## Short-chain fatty acids in feces of wild-type mice fed a liquid diet

Short-chain fatty acids are made mainly by gut bacteria when they ferment dietary fibre and other material that escapes digestion, so their fecal levels reflect both diet and microbial activity. These are wild-type control mice from a study of Orai1, a store-operated calcium channel that drives secretion from pancreatic acinar cells and, through that secretion, helps shape the gut microbiome. Here the mice were kept on a purified liquid diet, and their feces were analysed by gas chromatography–mass spectrometry.

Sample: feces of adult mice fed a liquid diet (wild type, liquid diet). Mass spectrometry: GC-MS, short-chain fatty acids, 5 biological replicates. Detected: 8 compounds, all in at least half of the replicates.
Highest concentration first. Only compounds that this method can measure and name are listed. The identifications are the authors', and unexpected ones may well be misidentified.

1. Acetic acid
2. Propionic acid
3. Butyric acid
4. Valeric acid
5. Isovaleric acid
6. Octanoic acid
7. Hexanoic acid
8. Heptanoic acid

Acetic acid is the most abundant of the eight acids measured, followed by propionic and butyric acid, which is the usual order for fermentation products of the colon. Isovaleric acid is a branched-chain acid that comes mostly from bacterial breakdown of leucine rather than of carbohydrate.